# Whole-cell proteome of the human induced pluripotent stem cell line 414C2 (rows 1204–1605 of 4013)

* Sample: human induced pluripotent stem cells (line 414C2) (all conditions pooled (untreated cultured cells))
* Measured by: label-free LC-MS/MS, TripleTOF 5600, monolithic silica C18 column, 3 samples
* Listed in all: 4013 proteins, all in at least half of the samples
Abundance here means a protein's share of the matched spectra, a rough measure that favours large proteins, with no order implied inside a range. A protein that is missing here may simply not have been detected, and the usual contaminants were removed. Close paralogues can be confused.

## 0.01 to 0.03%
ATP-binding cassette sub-family D member 3 (ABCD3); Lysophosphatidylserine lipase ABHD12 (ABHD12); Beta-adducin (ADD2); Activity-dependent neuroprotector homeobox protein (ADNP); Proteasomal ubiquitin receptor ADRM1 (ADRM1); Mitochondrial inner membrane m-AAA protease component AFG3L2 (AFG3L2); Arf-GAP domain and FG repeat-containing protein 1 (AGFG1); Acylglycerol kinase, mitochondrial (AGK); S-adenosylhomocysteine hydrolase-like protein 1 (AHCYL1); Neuroblast differentiation-associated protein AHNAK (AHNAK); Aldehyde dehydrogenase family 16 member A1 (ALDH16A1); Aldehyde dehydrogenase family 3 member A2 (ALDH3A2); Acidic leucine-rich nuclear phosphoprotein 32 family member B (ANP32B); Annexin A11 (ANXA11); Annexin A7 (ANXA7); RNA helicase aquarius (AQR); ADP-ribosylation factor 4 (ARF4); Rho GDP-dissociation inhibitor 1 (ARHGDIA); ADP-ribosylation factor-like protein 8B (ARL8B); Set1/Ash2 histone methyltransferase complex subunit ASH2 (ASH2L); Sodium/potassium-transporting ATPase subunit beta-3 (ATP1B3); ATP synthase F(0) complex subunit g, mitochondrial (ATP5MG); ATP synthase peripheral stalk subunit F6, mitochondrial (ATP5PF); V-type proton ATPase subunit d 1 (ATP6V0D1); Barrier-to-autointegration factor (BANF1); Pre-mRNA-splicing factor SPF27 (BCAS2); BRCA2 and CDKN1A-interacting protein (BCCIP); BEN domain-containing protein 3 (BEND3); BolA-like protein 2 (BOLA2).
Ribosome biogenesis protein BOP1 (BOP1); Nucleosome-remodeling factor subunit BPTF (BPTF); Bromodomain-containing protein 4 (BRD4); Ribosome biogenesis protein BRX1 homolog (BRIX1); Mitotic checkpoint serine/threonine-protein kinase BUB1 beta (BUB1B); Bystin (BYSL); Macrophage-capping protein (CAPG); Chromobox protein homolog 1 (CBX1); PAT complex subunit CCDC47 (CCDC47); Chromatin remodeling regulator CECR2 (CECR2); CUGBP Elav-like family member 1 (CELF1); Centromere protein F (CENPF); Cingulin-like protein 1 (CGNL1); Cysteine and histidine-rich domain-containing protein 1 (CHORDC1); Cold-inducible RNA-binding protein (CIRBP); CDGSH iron-sulfur domain-containing protein 2 (CISD2); CLIP-associating protein 1 (CLASP1); Claudin-6 (CLDN6); Clathrin interactor 1 (CLINT1); Clustered mitochondria protein homolog (CLUH); N-acylneuraminate cytidylyltransferase (CMAS); CCHC-type zinc finger nucleic acid binding protein (CNBP); Protein canopy homolog 2 (CNPY2); COP9 signalosome complex subunit 2 (COPS2); COP9 signalosome complex subunit 3 (COPS3); Coatomer subunit zeta-1 (COPZ1); Cleavage and polyadenylation specificity factor subunit 7 (CPSF7); Probable serine carboxypeptidase CPVL (CPVL); Cleavage stimulation factor subunit 1 (CSTF1).
C-terminal-binding protein 1 (CTBP1); Beta-catenin-like protein 1 (CTNNBL1); RNA polymerase-associated protein CTR9 homolog (CTR9); Cathepsin B (CTSB); Cullin-4A (CUL4A); Cytochrome c (CYCS); Cytoplasmic FMR1-interacting protein 1 (CYFIP1); DDB1- and CUL4-associated factor 7 (DCAF7); m7GpppX diphosphatase (DCPS); Putative hydrolase DDAH2 (DDAH2); Probable ATP-dependent RNA helicase DDX23 (DDX23); ATP-dependent RNA helicase DDX24 (DDX24); Probable ATP-dependent RNA helicase DDX52 (DDX52); DNA fragmentation factor subunit alpha (DFFA); 7-dehydrocholesterol reductase (DHCR7); ATP-dependent RNA helicase DHX29 (DHX29); Disks large-associated protein 5 (DLGAP5); DnaJ homolog subfamily B member 6 (DNAJB6); DnaJ homolog subfamily C member 8 (DNAJC8); DnaJ homolog subfamily C member 9 (DNAJC9); Zinc finger protein ubi-d4 (DPF2); Dolichol-phosphate mannosyltransferase subunit 1 (DPM1); Protein Dr1 (DR1); Deoxyuridine 5'-triphosphate nucleotidohydrolase, mitochondrial (DUT); Cytoplasmic dynein 1 light intermediate chain 2 (DYNC1LI2); Probable rRNA-processing protein EBP2 (EBNA1BP2); Enoyl-CoA delta isomerase 1, mitochondrial (ECI1); Enoyl-CoA delta isomerase 2 (ECI2); Early endosome antigen 1 (EEA1).
Elongation factor-like GTPase 1 (EFL1); Eukaryotic translation initiation factor 1A, X-chromosomal (EIF1AX); Eukaryotic translation initiation factor 1b (EIF1B); eIF-2-alpha kinase GCN2 (EIF2AK4); Eukaryotic translation initiation factor 3 subunit J (EIF3J); Eukaryotic translation initiation factor 3 subunit K (EIF3K); Eukaryotic translation initiation factor 4E (EIF4E); Zinc phosphodiesterase ELAC protein 2 (ELAC2); Elongin-B (ELOB); Elongator complex protein 1 (ELP1); Elongator complex protein 2 (ELP2); Ribosomal RNA small subunit methyltransferase NEP1 (EMG1); Endoplasmic reticulum aminopeptidase 1 (ERAP1); Electron transfer flavoprotein subunit beta (ETFB); RNA-binding protein EWS (EWSR1); Exocyst complex component 4 (EXOC4); Exosome complex component RRP46 (EXOSC5); Exosome complex component RRP42 (EXOSC7); Exosome complex component RRP43 (EXOSC8); Fanconi anemia group D2 protein (FANCD2); Phenylalanine--tRNA ligase alpha subunit (FARSA); Farnesyl pyrophosphate synthase (FDPS); Pre-mRNA 3'-end-processing factor FIP1 (FIP1L1); Peptidyl-prolyl cis-trans isomerase FKBP1A (FKBP1A); Protein flightless-1 homolog (FLII); Flotillin-1 (FLOT1); Formin-binding protein 1-like (FNBP1L); Lysosomal alpha-glucosidase (GAA); N-acetylgalactosaminyltransferase 7 (GALNT7).
Transcriptional repressor p66-alpha (GATAD2A); Glutamine amidotransferase-like class 1 domain-containing protein 3, mitochondrial (GATD3); Rab GDP dissociation inhibitor alpha (GDI1); Gem-associated protein 4 (GEMIN4); Elongation factor G, mitochondrial (GFM1); Gamma-glutamylcyclotransferase (GGCT); Gamma-glutamyl hydrolase (GGH); GRB10-interacting GYF protein 2 (GIGYF2); Beta-galactosidase (GLB1); Glomulin (GLMN); Cytokine-like nuclear factor N-PAC (GLYR1); Glia maturation factor beta (GMFB); Guanine nucleotide-binding protein G(i) subunit alpha-3 (GNAI3); Guanine nucleotide-binding protein G(s) subunit alpha isoforms short (GNAS); Guanine nucleotide-binding protein G(I)/G(S)/G(T) subunit beta-2 (GNB2); Golgin subfamily B member 1 (GOLGB1); Golgi phosphoprotein 3 (GOLPH3); COP9 signalosome complex subunit 1 (GPS1); Glutathione peroxidase 1 (GPX1); Growth factor receptor-bound protein 2 (GRB2); G-rich sequence factor 1 (GRSF1); Glutathione S-transferase omega-1 (GSTO1); General transcription factor IIF subunit 1 (GTF2F1); General transcription factor IIF subunit 2 (GTF2F2); General transcription factor 3C polypeptide 4 (GTF3C4); GTP-binding protein 1 (GTPBP1); Histone H1.1 (H1-1); Histone H1.10 (H1-10); HBS1-like protein (HBS1L).
Holocytochrome c-type synthase (HCCS); 3-hydroxyisobutyryl-CoA hydrolase, mitochondrial (HIBCH); Porphobilinogen deaminase (HMBS); Heat shock factor-binding protein 1 (HSBP1); Heat shock-related 70 kDa protein 2 (HSPA2); Heat shock protein beta-1 (HSPB1); 17S U2 SnRNP complex component HTATSF1 (HTATSF1); Insulin-degrading enzyme (IDE); Integrator complex subunit 3 (INTS3); IST1 homolog (IST1); Inosine triphosphate pyrophosphatase (ITPA); Jupiter microtubule associated homolog 2 (JPT2); Histone acetyltransferase KAT7 (KAT7); Kinesin-like protein KIF2C (KIF2C); Chromosome-associated kinesin KIF4A (KIF4A); Lysine-rich nucleolar protein 1 (KNOP1); Importin subunit alpha-5 (KPNA1); Laminin subunit beta-1 (LAMB1); Laminin subunit gamma-1 (LAMC1); Lysosome-associated membrane glycoprotein 1 (LAMP1); Ragulator complex protein LAMTOR1 (LAMTOR1); Glutathione S-transferase LANCL1 (LANCL1); Galectin-1 (LGALS1); U6 snRNA-associated Sm-like protein LSm2 (LSM2); U6 snRNA-associated Sm-like protein LSm6 (LSM6); U6 snRNA-associated Sm-like protein LSm7 (LSM7); U6 snRNA-associated Sm-like protein LSm8 (LSM8); Putative RNA-binding protein Luc7-like 2 (LUC7L2); Acyl-protein thioesterase 1 (LYPLA1).
Acyl-protein thioesterase 2 (LYPLA2); Alpha-mannosidase 2 (MAN2A1); Lysosomal alpha-mannosidase (MAN2B1); Ensconsin (MAP7); Methionine adenosyltransferase 2 subunit beta (MAT2B); Methyl-CpG-binding domain protein 3 (MBD3); Mini-chromosome maintenance complex-binding protein (MCMBP); Methionine aminopeptidase 1 (METAP1); Microsomal glutathione S-transferase 1 (MGST1); Malectin (MLEC); DNA mismatch repair protein Mlh1 (MLH1); 3-mercaptopyruvate sulfurtransferase (MPST); Small ribosomal subunit protein mS27 (MRPS27); mRNA turnover protein 4 homolog (MRTO4); RNA-binding protein Musashi homolog 2 (MSI2); Cytochrome c oxidase subunit 2 (MT-CO2); Metastasis-associated protein MTA1 (MTA1); Metastasis-associated protein MTA2 (MTA2); S-methyl-5'-thioadenosine phosphorylase (MTAP); Protein LYRIC (MTDH); Metaxin-2 (MTX2); MYG1 exonuclease (MYG1); N-alpha-acetyltransferase 10 (NAA10); N-alpha-acetyltransferase 25, NatB auxiliary subunit (NAA25); N-alpha-acetyltransferase 50 (NAA50); N-acetylneuraminate-9-phosphate synthase (NANS); NADH dehydrogenase [ubiquinone] 1 alpha subcomplex subunit 10, mitochondrial (NDUFA10); NADH dehydrogenase [ubiquinone] 1 alpha subcomplex subunit 9, mitochondrial (NDUFA9); Negative elongation factor B (NELFB).
Nipped-B-like protein (NIPBL); Nucleoside diphosphate kinase A (NME1); Nucleolar complex protein 4 homolog (NOC4L); Vesicle-fusing ATPase (NSF); Cancer-related nucleoside-triphosphatase (NTPCR); Cytosolic Fe-S cluster assembly factor NUBP2 (NUBP2); Nucleobindin-1 (NUCB1); NudC domain-containing protein 1 (NUDCD1); ADP-sugar pyrophosphatase (NUDT5); Nuclear transport factor 2 (NUTF2); Nuclear RNA export factor 1 (NXF1); Origin recognition complex subunit 3 (ORC3); Origin recognition complex subunit 4 (ORC4); Succinyl-CoA:3-ketoacid coenzyme A transferase 1, mitochondrial (OXCT1); RNA polymerase II-associated factor 1 homolog (PAF1); Serine/threonine-protein kinase PAK 1 (PAK1); Poly(A)-specific ribonuclease PARN (PARN); PRKC apoptosis WT1 regulator protein (PAWR); Protein PBDC1 (PBDC1); Propionyl-CoA carboxylase beta chain, mitochondrial (PCCB); Protein-L-isoaspartate(D-aspartate) O-methyltransferase (PCMT1); PEST proteolytic signal-containing nuclear protein (PCNP); 28 kDa heat- and acid-stable phosphoprotein (PDAP1); Programmed cell death protein 10 (PDCD10); Programmed cell death protein 5 (PDCD5); Programmed cell death protein 6 (PDCD6); [Pyruvate dehydrogenase (acetyl-transferring)] kinase isozyme 3, mitochondrial (PDK3); Xaa-Pro dipeptidase (PEPD); Prefoldin subunit 5 (PFDN5).
Prefoldin subunit 6 (PFDN6); Phosphopentomutase (PGM2); Glycerol-3-phosphate phosphatase (PGP); PHD finger-like domain-containing protein 5A (PHF5A); Phosphatidylinositol 4-phosphate 3-kinase C2 domain-containing subunit alpha (PIK3C2A); Phosphatidylinositol transfer protein beta isoform (PITPNB); Serine/threonine-protein kinase PLK1 (PLK1); Phosphomannomutase 2 (PMM2); Mitochondrial-processing peptidase subunit alpha (PMPCA); Mitochondrial-processing peptidase subunit beta (PMPCB); Bifunctional polynucleotide phosphatase/kinase (PNKP); Polyribonucleotide nucleotidyltransferase 1, mitochondrial (PNPT1); DNA-directed RNA polymerase I subunit RPA1 (POLR1A); DNA-directed RNA polymerase II subunit RPB3 (POLR2C); POU domain, class 5, transcription factor 1 (POU5F1); Inorganic pyrophosphatase 2, mitochondrial (PPA2); Protein phosphatase 1 regulatory subunit 14B (PPP1R14B); Protein phosphatase 1 regulatory subunit 7 (PPP1R7); Serine/threonine-protein phosphatase 2A 65 kDa regulatory subunit A beta isoform (PPP2R1B); Serine/threonine-protein phosphatase 4 regulatory subunit 3A (PPP4R3A); Serine/threonine-protein phosphatase 5 (PPP5C); Lysosomal Pro-X carboxypeptidase (PRCP); DNA primase small subunit (PRIM1); DNA primase large subunit (PRIM2); cAMP-dependent protein kinase type II-alpha regulatory subunit (PRKAR2A); Interferon-inducible double-stranded RNA-dependent protein kinase activator A (PRKRA); U4/U6 small nuclear ribonucleoprotein Prp3 (PRPF3); U4/U6 small nuclear ribonucleoprotein Prp4 (PRPF4); Ribose-phosphate pyrophosphokinase 2 (PRPS2).
26S proteasome non-ATPase regulatory subunit 14 (PSMD14); Proteasome assembly chaperone 1 (PSMG1); Prostaglandin reductase 1 (PTGR1); Inactive tyrosine-protein kinase 7 (PTK7); Tyrosine-protein phosphatase non-receptor type 11 (PTPN11); Tyrosine-protein phosphatase non-receptor type 23 (PTPN23); Pumilio homolog 1 (PUM1); Periodic tryptophan protein 1 homolog (PWP1); Periodic tryptophan protein 2 homolog (PWP2); Pyrroline-5-carboxylate reductase 1, mitochondrial (PYCR1); Dihydropteridine reductase (QDPR); Glutamine and serine-rich protein 1 (QSER1); Ras-related protein Rab-10 (RAB10); Ras-related protein Rab-14 (RAB14); Ras-related protein Rab-18 (RAB18); Rab3 GTPase-activating protein catalytic subunit (RAB3GAP1); Ras-related protein Rab-5C (RAB5C); Ras-related C3 botulinum toxin substrate 1 (RAC1); mRNA export factor RAE1 (RAE1); Ras-related protein Rap-1b (RAP1B); Ribonucleoprotein PTB-binding 1 (RAVER1); RNA-binding protein 10 (RBM10); RNA-binding protein 28 (RBM28); RNA-binding protein 8A (RBM8A); ATP-dependent DNA helicase Q1 (RECQL); Replication factor C subunit 3 (RFC3); Ribonuclease inhibitor (RNH1); RNA-binding protein with serine-rich domain 1 (RNPS1); RNA-binding protein RO60 (RO60).
Replication protein A 32 kDa subunit (RPA2); Ribosome production factor 2 homolog (RPF2); Large ribosomal subunit protein eL42 (RPL36A); Ribosomal protein uL30-like (RPL7L1); Regulation of nuclear pre-mRNA domain-containing protein 1B (RPRD1B); Ribosomal protein eS27-like (RPS27L); Ras suppressor protein 1 (RSU1); RNA polymerase-associated protein RTF1 homolog (RTF1); Protein S100-A11 (S100A11); Sal-like protein 1 (SALL1); Sorting and assembly machinery component 50 homolog (SAMM50); Histone deacetylase complex subunit SAP18 (SAP18); Serine--tRNA ligase, mitochondrial (SARS2); Protein scribble homolog (SCRIB); Protein SDA1 homolog (SDAD1); Succinate dehydrogenase [ubiquinone] iron-sulfur subunit, mitochondrial (SDHB); Protein SEC13 homolog (SEC13); Protein transport protein Sec23A (SEC23A); SEC23-interacting protein (SEC23IP); Protein transport protein Sec24C (SEC24C); Protein transport protein Sec61 subunit alpha isoform 1 (SEC61A1); Splicing factor 3B subunit 4 (SF3B4); Secreted frizzled-related protein 1 (SFRP1); Small glutamine-rich tetratricopeptide repeat-containing protein alpha (SGTA); SH3 and PX domain-containing protein 2B (SH3PXD2B); Superkiller complex protein 2 (SKIC2); Neutral amino acid transporter B(0) (SLC1A5); Tricarboxylate transport protein, mitochondrial (SLC25A1); ADP/ATP translocase 1 (SLC25A4).
Equilibrative nucleoside transporter 1 (SLC29A1); Solute carrier family 2, facilitated glucose transporter member 1 (SLC2A1); Solute carrier family 2, facilitated glucose transporter member 3 (SLC2A3/SLC2A14); SRA stem-loop-interacting RNA-binding protein, mitochondrial (SLIRP); SWI/SNF-related matrix-associated actin-dependent regulator of chromatin subfamily B member 1 (SMARCB1); Survival of motor neuron-related-splicing factor 30 (SMNDC1); Sphingomyelin phosphodiesterase 4 (SMPD4); U1 small nuclear ribonucleoprotein A (SNRPA); Small nuclear ribonucleoprotein E (SNRPE); SNW domain-containing protein 1 (SNW1); Sorting nexin-5 (SNX5); Superoxide dismutase [Mn], mitochondrial (SOD2); Sortilin-related receptor (SORL1); Serine palmitoyltransferase 1 (SPTLC1); Signal recognition particle subunit SRP54 (SRP54); Signal recognition particle 9 kDa protein (SRP9); SRSF protein kinase 1 (SRPK1); Signal recognition particle receptor subunit beta (SRPRB); Serine/arginine repetitive matrix protein 1 (SRRM1); Serine/arginine-rich splicing factor 11 (SRSF11); Serine/arginine-rich splicing factor 2 (SRSF2); Serine/arginine-rich splicing factor 5 (SRSF5); Translocon-associated protein subunit delta (SSR4); Putative protein FAM10A4 (ST13P4); Spermatid perinuclear RNA-binding protein (STRBP); Activated RNA polymerase II transcriptional coactivator p15 (SUB1); Succinate--CoA ligase [ADP-forming] subunit beta, mitochondrial (SUCLA2); Tubulin-folding cofactor B (TBCB); Tubulin-specific chaperone E (TBCE).
F-box-like/WD repeat-containing protein TBL1XR1 (TBL1XR1); FAST kinase domain-containing protein 4 (TBRG4); Transcription factor A, mitochondrial (TFAM); Cytotoxic granule associated RNA binding protein TIA1 (TIA1); Triokinase/FMN cyclase (TKFC); Transmembrane 9 superfamily member 2 (TM9SF2); Transmembrane 9 superfamily member 4 (TM9SF4); Translation machinery-associated protein 16 (TMA16); Transmembrane emp24 domain-containing protein 10 (TMED10); Transmembrane emp24 domain-containing protein 7 (TMED7); Transmembrane emp24 domain-containing protein 9 (TMED9); Transmembrane protein 33 (TMEM33); Mitochondrial import receptor subunit TOM34 (TOMM34); Tumor protein D54 (TPD52L2); Tropomyosin alpha-3 chain (TPM3); Transformer-2 protein homolog alpha (TRA2A); E3 ubiquitin-protein ligase TRIP12 (TRIP12); tRNA methyltransferase 10 homolog C (TRMT10C); tRNA (guanine(27)-N(2))-dimethyltransferase (TRMT1L); Translin (TSN); Tubulin gamma-1 chain (TUBG1); Thioredoxin domain-containing protein 12 (TXNDC12); Thioredoxin domain-containing protein 17 (TXNDC17); Splicing factor U2AF 35 kDa subunit (U2AF1); Ubiquitin-conjugating enzyme E2 G1 (UBE2G1); NEDD8-conjugating enzyme Ubc12 (UBE2M); Ubiquitin-conjugating enzyme E2 variant 1 (UBE2V1); Ubiquitin-protein ligase E3A (UBE3A); Ubiquilin-1 (UBQLN1).
E3 UFM1-protein ligase 1 (UFL1); Protein unc-45 homolog A (UNC45A); Uroporphyrinogen decarboxylase (UROD); Ubiquitin carboxyl-terminal hydrolase 48 (USP48); U3 small nucleolar RNA-associated protein 15 homolog (UTP15); Utrophin (UTRN); Vesicle-associated membrane protein-associated protein A (VAPA); Synaptic vesicle membrane protein VAT-1 homolog-like (VAT1L); Prefoldin subunit 3 (VBP1); Vacuolar protein sorting-associated protein 4B (VPS4B); Serine/threonine-protein kinase VRK1 (VRK1); WASH complex subunit 5 (WASHC5); WD repeat-containing protein 18 (WDR18); WD repeat-containing protein 44 (WDR44); WD repeat-containing protein 5 (WDR5); Methylosome protein WDR77 (WDR77); Xaa-Pro aminopeptidase 1 (XPNPEP1); Y-box-binding protein 3 (YBX3); Zinc finger CCCH domain-containing protein 15 (ZC3H15); MYND-type zinc finger-containing chromatin reader ZMYND8 (ZMYND8); Zinc finger protein 281 (ZNF281); DBIRD complex subunit ZNF326 (ZNF326); Zinc finger protein 462 (ZNF462); Zinc finger Ran-binding domain-containing protein 2 (ZRANB2); Centromere/kinetochore protein zw10 homolog (ZW10).